DUF2024 domain-containing protein (NVIE_000080), Nitrososphaera viennensis

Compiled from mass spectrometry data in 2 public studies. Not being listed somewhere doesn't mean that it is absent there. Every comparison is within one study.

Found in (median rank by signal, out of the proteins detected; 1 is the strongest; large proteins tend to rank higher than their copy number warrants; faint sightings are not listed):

- cultured cells  #270 of 1100 (2 studies, 200 to 340)

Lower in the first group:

- 0.1 mM vs 2 mM inorganic carbon, with catalase, in Nitrososphaera viennensis strain EN76 cultures: 3.5× (n=9)
- 0 mM vs 0.25 mM inorganic carbon, with pyruvate, in Nitrososphaera viennensis strain EN76 cultures: 2.3× (n=5)